# Xenopus tropicalis psmd13, 26S proteasome non-ATPase regulatory subunit 13 [F6VLC5]

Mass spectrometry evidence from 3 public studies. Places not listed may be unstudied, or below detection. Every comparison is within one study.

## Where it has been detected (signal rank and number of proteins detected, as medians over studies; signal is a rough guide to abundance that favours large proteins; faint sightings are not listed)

embryo; rank 290 of 1900 (1 study)
toe tip with claw; rank 560 of 2100 (1 study)
toe tip; rank 670 of 2300 (1 study)
back skin; rank 830 of 2100 (1 study)

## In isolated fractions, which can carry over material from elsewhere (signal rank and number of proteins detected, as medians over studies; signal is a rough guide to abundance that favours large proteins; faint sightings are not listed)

skin, stratum corneum; rank 280 of 1200 (1 study)